PF3D7_1250200 (CSC1-like protein, putative), Plasmodium falciparum [Q8I4T2]

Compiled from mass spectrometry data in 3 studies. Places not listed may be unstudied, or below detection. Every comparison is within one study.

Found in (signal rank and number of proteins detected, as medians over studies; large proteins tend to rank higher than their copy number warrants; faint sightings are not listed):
- gametocytes	#2000 of 4300 (1 study)
- cultured cells	#2400 of 3800 (2 studies, 2300 to 2600)
- asexual blood stage (Plasmodium falciparum with Homo sapiens)	#3300 of 5900 (1 study)

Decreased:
- GD1 knockout vs wild type, day 5 — Plasmodium falciparum gametocytes in cultured human red blood cells — 1.6x (n=5)